Title: EPB41 – Protein 4.1 in Sus scrofa [F1STL6]

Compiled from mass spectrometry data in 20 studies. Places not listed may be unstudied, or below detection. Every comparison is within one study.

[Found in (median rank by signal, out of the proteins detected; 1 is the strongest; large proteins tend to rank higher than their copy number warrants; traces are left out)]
lung; rank 520 of 4600 (1 study)
endometrium; rank 640 of 5100 (1 study)
peripheral blood mononuclear cells; rank 680 of 2800 (1 study)
skeletal muscle; rank 430 of 780 (1 study)
lung; rank 1000 of 4200 (2 studies, 860 to 1200)
anterior pituitary cells; rank 1300 of 6400 (1 study)
pancreatic ductal organoids; rank 1500 of 8300 (1 study)
pituitary gland; rank 1300 of 6400 (1 study)
stomach pylorus; rank 1000 of 3000 (1 study)
blood plasma; rank 610 of 1000 (1 study)
lung upper lobe; rank 1100 of 2900 (1 study)
lung lower lobe; rank 1200 of 3200 (1 study)
pancreas; rank 1700 of 6500 (2 studies, 1700 to 1800)
duodenum; rank 1300 of 3500 (1 study)
kidney; rank 1300 of 3300 (1 study)
right atrium; rank 1900 of 5200 (1 study)
cecum; rank 1600 of 3500 (1 study)
longissimus dorsi muscle; rank 2000 of 5100 (1 study)
stomach fundus; rank 1400 of 2400 (1 study)
liver; rank 2400 of 5600 (1 study)
right ventricle; rank 2300 of 5000 (1 study)
distal colon; rank 1900 of 3200 (1 study)
jejunum; rank 2100 of 3500 (1 study)
left ventricle; rank 2600 of 5000 (1 study)
left atrium; rank 2700 of 5200 (1 study)
ileum; rank 2200 of 3300 (1 study)
proximal colon; rank 2300 of 3500 (1 study)

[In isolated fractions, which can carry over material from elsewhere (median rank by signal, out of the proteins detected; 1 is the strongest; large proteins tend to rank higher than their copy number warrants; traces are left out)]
liver, microsomes; rank 440 of 1600 (1 study)

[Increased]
6 months vs 0 months old, small-body Lijiang pigs — longissimus dorsi muscle of small-body Lijiang pigs — 1.9x (n=3)

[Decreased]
Duchenne muscular dystrophy model (DMD exon 52 deletion) vs wild type — skeletal muscle (tibialis cranialis) of 3.5-month-old pigs — 2.2x (n=3)